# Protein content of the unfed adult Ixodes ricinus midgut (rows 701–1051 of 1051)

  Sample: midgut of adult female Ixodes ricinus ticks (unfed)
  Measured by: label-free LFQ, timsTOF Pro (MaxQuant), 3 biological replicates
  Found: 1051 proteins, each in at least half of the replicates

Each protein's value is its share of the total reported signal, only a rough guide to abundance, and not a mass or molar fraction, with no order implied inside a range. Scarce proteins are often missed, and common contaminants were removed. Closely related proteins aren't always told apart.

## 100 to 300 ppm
id	protein name
A0A090X7T9	putative splicing factor arginine/serine-rich 13a danio rerio zgc65772 protein danio rerio
A0A090XA56	Putative peptidase u34 dipeptidase
A0A090XBR7	putative niemann-pick
A0A090XD06	Putative cathepsin b-like cysteine protease form 1
A0A090XDS0	Putative cell adhesion molecule
A0A0K8R4S2	Protein disulfide-isomerase
A0A0K8R4T7	Ubiquitin-like modifier-activating enzyme 5
A0A0K8R660	putative mitochondrial import inner membrane translocase
A0A0K8R7E5	putative dna replication factor/protein phosphat - probable fragment
A0A0K8R8L2	Hipothetical protein
A0A0K8R8Q4	Putative udp-glucose pyrophosphatase
A0A0K8R8U3	DUF3456 domain-containing protein
A0A0K8RAG6	Prefoldin subunit 3
A0A0K8RB80	Putative heat shock-related protein
A0A0K8RBC0	putative methionine aminopeptidase 2-like isoform 1 ixodes ricinus
A0A0K8RC39	Sacchrp_dh_NADP domain-containing protein
A0A0K8RD43	Putative ribosomal protein
A0A0K8RD90	Methionine aminopeptidase
A0A0K8RD97	3-hydroxyisobutyryl-CoA hydrolase, mitochondrial
A0A0K8RDC7	putative 26s proteasome regulatory complex
A0A0K8REI5	putative 3-hydroxyacyl-coa dehydrogenase - probable fragment
A0A0K8RFH3	Triosephosphate isomerase
A0A0K8RFK5	putative ubiquinone oxidoreductase
A0A0K8RG63	putative zinc-binding oxidoreductase, partial
A0A0K8RGI0	putative 40s ribosomal protein s9
A0A0K8RGU4	putative 60s ribosomal protein l10a
A0A0K8RHN3	putative oxalyl-coa decarboxylase
A0A0K8RJF5	Putative cytochrome p450 cyp3/cyp5/cyp6/cyp9 subfamily
A0A0K8RJP4	putative mitochondrial intermembrane space protein transporter complex dermacentor reticulatus
A0A0K8RK42	Putative ciboulot
A0A0K8RLE7	Corrinoid adenosyltransferase
A0A0K8RLQ4	Putative nucleoside-diphosphate sugar epimerase
A0A0K8RML1	Putative heterochromatin protein 1 gamma
A0A0K8RNH6	60S ribosomal protein L29
A0A0K8RNI1	Dehydrogenase
A0A0K8RNJ8	Complex III subunit VII
A0A0K8RP08	Putative cuticular protein
A0A131XQW6	putative glycine--trna ligase
A0A131XSJ2	Actin-related protein 2
A0A131XTE9	putative proteasome assembly chaperone
A0A131XU38	putative 46 kda nuclear protein
A0A131XV53	putative programmed cell death protein
A0A131XVK9	OPA3-like protein
A0A131XVV1	putative catalytically inactive chitinase-like lectin - signalP detected
A0A131XWS1	putative dna-directed rna polymerase subunit e
A0A131XWT7	putative cell adhesion molecule, partial
A0A131XXF0	putative lysophosphatidic acid acyltransferase endophilin/sh3gl
A0A131XY70	Putative aldehyde dehydrogenase
A0A131XY88	putative attractin and platelet-activating factor acetylhydrolase
A0A131XYN7	protein required for fusion of vesicles in vesicular transport gamma-snap, partial
A0A131XYX9	putative ubiquinone oxidoreductase b17.2 subunit
A0A131XZ20	putative 20s proteasome regulatory subunit beta type
A0A131Y1E3	putative mitochondrial/plastidial beta-ketoacyl-acp reductase
A0A131Y3I7	putative 15-hydroxyprostaglandin dehydrogenase
A0A131Y3N6	putative splicing factor u2af large subunit rrm superfamily
A0A131Y3R8	putative reticulon, partial
A0A131Y3T5	putative histone h2b
A0A131Y471	putative dihydrolipoyl dehydrogenase
A0A131Y4S7	putative tropomodulin and leiomodulin, partial
A0A131Y645	NSFL1 cofactor p47
A0A131Y7A5	putative chromobox log 1 hp1 beta log cbx1 mrna
A0A131Y818	putative splicing factor rnps1 sr protein
A0A131YA81	Protein FAM136A
A0A147BDM2	putative chromatin organization modifier domain protein
A0A147BJ26	putative integrin beta subunit - signalP detected
A0A147BLE5	urocanate hydratase
A0A147BQW3	Putative 15-hydroxyprostaglandin dehydrogenase
A0A147BT00	putative 14-alpha-glucan branching enzyme/starch branching enzyme ii
A0A147BVJ7	Tubulin alpha chain
A0A147BWD1	Putative transglutaminase/protease-like logues
A0A6B0UPF8	Complex I-B15
A0A6B0V1J4	Putative 18 1 18.9 kDa secreted protein
A0A6B0V6T9	S-methyl-5-thioadenosine phosphorylase
A0A6B0VEP9	Putative saposin
A0A6B0VH32	putative nuclear pore complex protein, partial
Irseq_1009453	putative epidermal growth factor receptor kinase substrate
Irseq_1023262	putative cyclophilin a
rpl32	60S ribosomal protein L32
seqSigP-889482	Conserved secreted protein precursor
V5GJA0	putative secreted protein precursor, partial
V5GX45	Putative cytochrome b5 cytochrome b5 cytochrome b5
V5H192	putative academ-2 adi, partial
V5H248	Putative ump-cmp kinase family
V5H3K2	putative alkaline phosphatase tissue-nonspecific isozyme - signalP detected
V5H3X0	Sex-regulated protein janus-B
V5H4F1	putative trypsin inhibitor like cysteine rich domain protein
V5H5D1	Putative secreted protein
V5H7H7	Putative fragile x mental retardation syndrome-related protein 1 log b
V5H924	Mialostatin
V5H943	putative sodium/glucose cotransporter 4 - signalP detected - 8 predicted membrane helices - GPI anchored
V5HBP3	Putative acyl-coa synthetase
V5HCC4	putative fibrillarin, partial
V5HCP6	putative swelling dependent chloride channel
V5HHR1	Putative nadh dehydrogenase
V5HIC3	putative villin headpiece vhp domain-containing protein, partial
V5HK87	40S ribosomal protein S7
V5HKG2	60S ribosomal protein L34
V5HML2	Protein phosphatase 1b
V5HN49	Glutathione S-transferase kappa
V5HNL4	Putative clathrin assembly protein
V5HPU0	Putative endocytosis/signaling protein ehd1
V5HRF2	Putative pleckstrin similarity domain-containing family f member 2
V5HSL2	Putative alpha crystallins
V5HT13	Nuclear pore complex protein
V5HV71	Putative neural cell adhesion molecule l1
V5HWH3	Putative glutathione s-transferase
V5HZ67	putative microtubule-associated protein - 14 OH-glycosylation sites - 14 NetOglyc sites
V5I1P9	Putative dynactin 2-like protein
V5I3D7	Uncharacterized protein
V5I497	ATP-citrate synthase
V5IBN6	putative protein
V5ICA0	Putative catalytically inactive chitinase-like lectins
V5ICH7	putative protein
V5IEU7	putative replication factor-a protein 1 - probable fragment
V5IFQ0	Elongin-C
V5IHQ2	Putative alternative splicing factor
V5IHV9	Hydroxyacid-oxoacid transhydrogenase
V5IIE8	Protein-L-isoaspartate O-methyltransferase
V5IIG7	Putative small nuclear ribonucleoprotein snrnp splicing factor
V5IIV0	Putative muscle lim protein
V5IJT6	putative transcriptional coactivator

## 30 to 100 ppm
gene or accession	name
A0A090X7D8	Putative zinc-binding protein of the histidine triad hit family
A0A090XCK1	putative drebrin
A0A090XDR4	Putative collagen alpha 1xviii chain
A0A090XDU6	Putative alternative splicing factor
A0A090XEY9	putative protein - 15 OH-glycosylation sites - 15 NetOglyc sites
A0A090XFE9	Putative calnexin
A0A0K8R5E7	putative 3-hydroxyisobutyrate dehydrogenase mitochondrial
A0A0K8R6Y7	Putative mitochondrial import inner membrane translocase subunit
A0A0K8R7G4	Proteasome subunit alpha type
A0A0K8R7T1	putative alpha-tubulin suppressor
A0A0K8R9C2	Uncharacterized protein
A0A0K8R9S1	Glycerol kinase
A0A0K8R9U7	Putative transketolase
A0A0K8RA60	Putative muscle-specific protein
A0A0K8RAF0	Putative er protein with keel retention signal
A0A0K8RAS6	putative 28s ribosomal protein s36 mitochondrial - 12 OH-glycosylation sites - 12 NetOglyc sites
A0A0K8RBC3	60S ribosomal protein L40
A0A0K8RBL8	Putative vesicle trafficking protein sec1
A0A0K8RC75	Putative member of the rhodanese logy domain superfamily
A0A0K8RD82	Complex I-B12
A0A0K8RE08	putative isocitrate dehydrogenase
A0A0K8RE14	putative translation initiation factor 3 subunit h
A0A0K8REG7	Eukaryotic translation initiation factor 3 subunit I
A0A0K8REQ9	Putative calmodulin
A0A0K8RET8	Small nuclear ribonucleoprotein G
A0A0K8REV4	putative 26s proteasome regulatory complex
A0A0K8RFF4	putative zn2+-binding dehydrogenase nuclear receptor binding factor-1
A0A0K8RFJ7	putative vesicle coat complex copi
A0A0K8RFQ1	putative d-ribulose-5-phosphate 3-epimerase
A0A0K8RFR8	Eukaryotic translation initiation factor 3 subunit K
A0A0K8RFY7	putative synaptobrevin/vamp-like protein sec22 - signalP detected - 2 predicted membrane helices - GPI anchored
A0A0K8RGU2	Putative elongation factor 1 gamma
A0A0K8RI56	Transgelin
A0A0K8RIH1	putative rap1 family gtpase consists of rap1a and rap1b isoform
A0A0K8RJQ1	Peptidyl-prolyl cis-trans isomerase
A0A0K8RJW9	putative secreted protein
A0A0K8RKE3	Thioredoxin domain-containing protein
A0A0K8RL09	Putative glycine rich protein
A0A0K8RL95	putative 60s ribosomal protein l14
A0A0K8RLL9	putative acetyl-coa carboxylase biotin carboxylase subunit, partial
A0A0K8RLR3	putative leucine rich repeat in flii, partial
A0A0K8RMB6	Putative prefoldin subunit 1
A0A0K8RMJ2	Putative til domain protein
A0A0K8RNJ1	putative 17hydroxysteroid dehydrogenase type 10
A0A0K8RNT1	ATP synthase subunit s, mitochondrial
A0A0K8RPK0	Putative 40s ribosomal protein
A0A0K8RPV8	putative carbonic anhydrase
A0A0K8RQ45	ATP synthase subunit gamma, mitochondrial
A0A0K8RQN0	Putative delta-1-pyrroline-5-carboxylate dehydrogenase
A0A131XM78	Uncharacterized protein
A0A131XN15	Putative splicing factor 3a subunit 1
A0A131XPJ8	putative 60s ribosomal protein l5
A0A131XPR5	putative 40s ribosomal protein s2
A0A131XR78	putative tubulin-specific chaperone e-like protein, partial
A0A131XRG3	putative ankyrin repeat and fyve domain-containing protein 1
A0A131XRK2	putative eukaryotic translation initiation factor 2 subunit 1
A0A131XTZ8	putative monoacylglycerol lipase abhd12-like protein - Membrane anchor detected - 2 predicted membrane helices
A0A131XU96	putative ras-related protein
A0A131XVA7	putative medium-chain acyl-coa dehydrogenase, partial
A0A131XVB5	Putative glutathione s-transferase mu 2
A0A131XVE0	putative phosphatidylinositol transfer protein pdr16
A0A131XW16	putative golgin subfamily protein
A0A131XW33	Putative transcription factor s-ii
A0A131XX37	Putative peritrophic membrane chitin binding protein
A0A131XX94	putative flavonol reductase/cinnamoyl-coa reductase, partial
A0A131XXC7	putative phosphoenolpyruvate synthase
A0A131XXT9	putative scavenger mrna-decapping enzyme dcps-like isoform 2
A0A131XY55	Putative flotillin
A0A131XYD3	putative copine, partial
A0A131XYJ5	putative syntrophins type gamma
A0A131XYY8	putative adenine deaminase/adenosine deaminase
A0A131XZ71	putative ras-related protein
A0A131XZ83	putative ran gtpase-activating protein
A0A131XZC7	putative zinc-binding oxidoreductase
A0A131XZX2	putative ca2+-binding protein regucalcin/smp30
A0A131XZX6	putative 6-phosphogluconate dehydrogenase, partial
A0A131Y0M8	putative udp-glucose 4-epimerase/udp-sulfoquinovose synthase
A0A131Y0R1	putative rna helicase
A0A131Y0U7	putative mitochondrial adp/atp carrier
A0A131Y198	putative wd40 domain protein
A0A131Y1J8	putative peroxisomal phytanoyl-coa hydroxylase
A0A131Y200	putative 40s ribosomal protein s18
A0A131Y3C1	putative 40s ribosomal protein s11
A0A131Y3M6	putative fkbp-type peptidyl-prolyl cis-trans isomerase
A0A131Y4T9	putative cysteine desulfurase nfs1
A0A131Y5X5	Putative salivary gland secreted protein
A0A131Y732	putative thioredoxin peroxidase, partial
A0A131Y7W1	putative replication factor-a protein 1, partial
A0A131Y9C2	Putative secreted protein
A0A131Y9S6	putative programmed cell death protein
A0A131YAL8	putative secreted salivary protein
A0A131YAP1	putative vesicle coat complex copi alpha subunit
A0A147BAU8	putative protein - 5 predicted membrane helices
A0A147BCJ1	Putative glycine rich protein
A0A147BGJ4	putative cutc family
A0A147BH34	putative microtubule-actin cross-linking factor 1 - signalP detected
A0A147BJF0	putative acyl-coa synthetase, partial
A0A147BQP9	Putative ca2+-dependent phospholipid-binding protein synaptotagmin
A0A147BSY4	Putative secreted protein
A0A147BTC4	Acyl-coenzyme A oxidase
A0A147BTW0	putative mitochondrial ribosomal protein
A0A147BU12	putative cask-interacting adaptor protein caskin, partial
A0A147BU67	Dihydrolipoamide acetyltransferase component of pyruvate dehydrogenase complex
A0A147BUE8	Putative cytochrome p450 cyp3/cyp5/cyp6/cyp9 subfamily protein
A0A147BUR5	putative phosphoribosylpyrophosphate synthetase-associated protein, partial
A0A147BVV1	putative calcyclin-binding protein cacybp, partial
A0A147BWG1	Putative secreted protein
A0A6B0U516	putative mitochondrial inner membrane organizing system protein 1 dermacentor reticulatus - signalP detected
A0A6B0V1A8	Uncharacterized protein
A0A6B0V225	Putative low-density lipoprotein receptor
A0A6B0V7P1	Putative tumor protein d52 family
A0A6B0V850	Uncharacterized protein
A0A6B0V8U5	Methionine aminopeptidase
A0A6B0VAH3	Reticulon-like protein
A0A6B0VE57	putative ribonuclease inhibitor-like protein
A0A6B0VEC6	putative transmembrane 7 superfamily member 3 - signalP detected - 7 predicted membrane helices
A0A6B0VFG1	Putative vesicle coat complex copi gamma subunit
A0A6B0VFI7	Putative nuclear pore complex nup133 component sc
A0A6B0VFQ6	Calcium-transporting ATPase
A0A6B0VHN3	Putative focal adhesion protein tensin
A0A6M2DCU7	Putative vesicle coat complex copii subunit sec24/subunit sfb2
A0A6M2DDJ5	putative membrane trafficking and cell signaling protein hrs - 11 OH-glycosylation sites - 11 NetOglyc sites
A0A6M2DEY0	Histidine ammonia-lyase
inx	putative innexin inx2
Irseq_1053457	putative rho
Irseq_650389	putative nadp transhydrogenase mitochondrial-like protein - 13 predicted membrane helices
Irseq_653960	putative testis-expressed protein 2 - probable fragment - 3 predicted membrane helices
Irseq_714834	putative actin-like protein
Irseq_751628	putative family i2 unassigned peptidase inhibitor
Irseq_755330	putative aldehyde dehydrogenase family
Irseq_855386	putative mitochondrial associated endoribonuclease mar1 isochorismatase superfamily - probable fragment
Irseq_896004	Conserved plasma membrane protein
Irseq_940304	putative vesicle-associated membrane protein/synaptobrevin-binding protein
Irseq_944599	Hypothetical protein
rps4	40S ribosomal protein S4
seqSigP-1067040	Hypothetical secreted protein
seqSigP-647367	putative acetylcholinesterase/butyrylcholinesterase signal transduction mechanism - signalP detected
seqSigP-680411	putative family i2 unassigned peptidase inhibitor - signalP detected
seqSigP-773399	putative cystatin - signalP detected
seqSigP-851985	putative ml domain-containing protein - signalP detected
seqSigP-913232	putative innexin inx2 - signalP detected - 3 predicted membrane helices
seqSigP-942936	putative family i63 unassigned peptidase inhibitor - signalP detected
V5GL04	Putative k-cl cotransporter
V5GLM6	Putative neurexin iv
V5GLZ6	Putative myosin complex
V5GQ41	Putative ml domain protein
V5GRC5	Dynactin subunit 1
V5GS64	putative cox4 neighbor
V5GUT5	F-spondin
V5GWH6	Putative polyc-binding hnrnp-k protein hrb57a/hnrnp
V5GYW2	Putative 60s ribosomal protein
V5GZN1	Glycine cleavage system P protein
V5H0E0	putative translocase of outer mitochondrial membrane complex - signalP detected
V5H0M0	Methylthioribose-1-phosphate isomerase
V5H0U0	Putative membrane coat complex retromer subunit vps26
V5H1W4	Putative nuclear exosomal rna helicase mtr4 dead-box superfamily
V5H2Q9	Putative cordon-bleu protein
V5H2S5	putative splicing factor - 10 OH-glycosylation sites
V5H2Z4	Putative gamma-butyrobetaine2-oxoglutarate dioxygenase
V5H4H3	putative thioredoxin/protein disulfide isomerase - signalP detected
V5H4T8	Beta-galactosidase
V5H5F7	Putative organic anion transporter
V5H5I5	Amine oxidase
V5H6X4	Dimethylargininase
V5H9U9	Adaptor protein enigma
V5HAW1	Putative integral to membrane
V5HCT8	Putative precatalytic spliceosome
V5HCX5	Putative udp-glucoseglycoprotein glucosyltransferase
V5HDD3	Putative alternative splicing factor asf/sf2
V5HFC9	Ubiquitin-like protein 5
V5HFD7	Solute carrier organic anion transporter family member
V5HH94	Putative polymerase dna directed
V5HHC0	Putative secreted protein
V5HHN3	protein phosphatase 2c - 11 OH-glycosylation sites - 11 NetOglyc sites
V5HIN3	Tubulin alpha chain
V5HJ17	Polyadenylate-binding protein
V5HJ36	Putative secreted protein
V5HJI0	Putative myosin regulatory light chain ef-hand protein superfamily
V5HJN9	Putative adpatp carrier protein
V5HKA2	26S proteasome non-ATPase regulatory subunit 2
V5HL08	HECT-type E3 ubiquitin transferase
V5HMB7	Peptidase M20 domain-containing protein 2
V5HNL9	putative rna recognition motif 1 in cugbp elav-like family member celf-1
V5HNN0	Putative snare protein tlg1/syntaxin 6
V5HP85	Putative ubx domain protein 1
V5HPV6	putative trna-splicing ligase rtcb dermacentor reticulatus
V5HQD5	Putative choline phosphate cytidylyltransferase/ cdp-ethanolamine synthase
V5HRI6	Synaptosomal-associated protein
V5HSV7	Putative secreted protein
V5HT72	Putative ca2+-binding protein regucalcin/smp30
V5HTE9	Putative dna/rna helicase mer3/slh1 dead-box superfamily
V5HU41	Putative carnitine o-palmitoyltransferase 2
V5HUB8	putative 40s ribosomal protein s28
V5HUK5	Putative scp gapr-1 like scp-like extracellular protein
V5HY89	Pre-mRNA-processing factor 19
V5HYK4	5-3 exoribonuclease
V5HZ27	Putative ras-related protein rab-5b
V5I0Z0	Dehydrogenase
V5I1I4	Putative d-ribose metabolic process
V5I341	putative prkr-interacting protein 1
V5I4X9	putative threonyl-trna synthetase
V5I5E2	Phospholipase B-like
V5IC07	Putative splicing factor 1
V5IC75	Putative reticulocalbin calumenin dna supercoiling factor
V5ICJ2	Putative lysosomal acid phosphatase
V5ICY2	Putative conserved plasma membrane protein
V5IDQ3	Tripeptidyl-peptidase 2
V5IEZ2	Putative quinone oxidoreductase
V5IFH0	putative xin actin-binding repeat-containing protein 2
V5IFQ2	Pyruvate carboxylase
V5IHU7	putative aminopeptidase npepl1
V5IIU1	Putative coiled-coil domain-containing protein 6
V5IJI8	Putative rab7 member ras oncoprotein family
V5IJX1	putative arginine-trna ligase

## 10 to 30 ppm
id	protein
A0A0K8R7C1	Putative syntaxin-8
A0A0K8R888	Complex I-B14
A0A0K8RG76	putative juvenile hormone diol kinase ixodes ricinus
A0A0K8RK74	putative ubiquinone oxidoreductase
A0A0K8RM77	AMP deaminase
A0A131XX88	putative ribosomal protein l19, partial
A0A131XZ30	putative spliceosomal protein snrnp-u1a/u2b
A0A131YAQ7	putative secreted protein precursor, partial
V5H8J4	Putative sister chromatid cohesion protein pds5 log b
V5HP19	Putative 26s proteasome regulatory complex subunit rpn3/psmd3
V5HQK1	Putative integrin-linked kinase
V5HQS4	putative translocase of outer mitochondrial membrane 40
V5HQT1	putative membrane trafficking and cell signaling protein hrs
V5HWF9	putative protein - signalP detected
V5IBB0	Putative ankyrin repeat and mynd domain-containing protein 2
V5IFT4	Importin subunit alpha